== Mylk2 (Myosin light chain kinase 2, skeletal/cardiac muscle), Rattus norvegicus ==

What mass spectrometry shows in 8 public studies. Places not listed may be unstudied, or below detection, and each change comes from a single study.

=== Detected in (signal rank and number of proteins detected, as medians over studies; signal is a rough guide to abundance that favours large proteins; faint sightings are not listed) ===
tibialis anterior muscle — #100 of 640 (1 study)
skeletal muscle — #280 of 2600 (2 studies, 260 to 310)
plantaris muscle — #290 of 1100 (1 study)
muscle — #360 of 1400 (1 study)
gastrocnemius muscle — #200 of 400 (1 study)
cerebrospinal fluid — #470 of 990 (1 study)
INS-1E cells — #1600 of 10000 (1 study)

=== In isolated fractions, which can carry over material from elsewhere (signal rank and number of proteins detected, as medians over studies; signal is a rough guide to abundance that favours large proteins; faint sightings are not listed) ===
INS-1E cells, nucleus — #400 of 9300 (1 study)
INS-1E cells, membranes — #1600 of 9300 (1 study)

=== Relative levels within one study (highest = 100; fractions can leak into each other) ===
skeletal muscle 100, heart 18
skeletal muscle 100
fractions of INS-1E cells: nucleus 100, whole 12, membranes 11

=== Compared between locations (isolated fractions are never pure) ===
Rattus norvegicus INS-1E cells; nucleus vs total lysate: 7.7-fold higher (n=3)
Rattus norvegicus; skeletal muscle vs liver, both fresh frozen: 4.1-fold higher (n=4)
Rattus norvegicus; skeletal muscle vs heart: 6.7-fold higher (n=8, technical repeats)
Rattus norvegicus; leg muscle vs kidney: quantified only in leg muscle (n=4)